## Danio rerio ppp6c – Serine/threonine-protein phosphatase

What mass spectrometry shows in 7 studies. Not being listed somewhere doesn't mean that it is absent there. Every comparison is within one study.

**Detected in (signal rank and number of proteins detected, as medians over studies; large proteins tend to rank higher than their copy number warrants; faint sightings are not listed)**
* sperm [#880 of 4700 (1 study)]
* endothelial cells [#800 of 2000 (1 study)]
* PAC2 cells [#1500 of 6400 (1 study)]
* liver [#2000 of 5200 (1 study)]
* ventricle [#2200 of 5000 (1 study)]
* atrium [#2300 of 5300 (1 study)]
* larval trunk [#2900 of 5700 (1 study)]

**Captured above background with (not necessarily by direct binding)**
* AHA-labeled (4 mM, 48 h) vs unlabeled control [BONCAT (DBCO-agarose click) pull-downs from whole zebrafish larvae]: 3.9x (n=3)